# Zymomonas mobilis recA (Protein RecA) [Q9X5D8]

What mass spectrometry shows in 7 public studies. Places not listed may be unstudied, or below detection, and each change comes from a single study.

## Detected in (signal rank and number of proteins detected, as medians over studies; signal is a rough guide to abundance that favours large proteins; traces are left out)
- cultured cells: #330 of 1500 (7 studies, 290 to 430)

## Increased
- cellobiose-adapted growth vs glucose growth [extracellular fraction (culture supernatant) of Zymomonas mobilis ZM4 expressing Caulobacter crescentus glycosyl hydrolase GH3]: 1.8-fold (n=3)
- sucrose-adapted growth vs glucose growth [extracellular fraction (culture supernatant) of Zymomonas mobilis ZM4 expressing Caulobacter crescentus glycosyl hydrolase GH3]: 1.6-fold (n=3)
- 25% hydrolysate vs minimal medium [Zymomonas mobilis ZM4 cultures grown anaerobically]: 1.6-fold (n=3)
- 50% hydrolysate vs minimal medium [Zymomonas mobilis ZM4 cultures grown anaerobically]: 1.8-fold (n=3)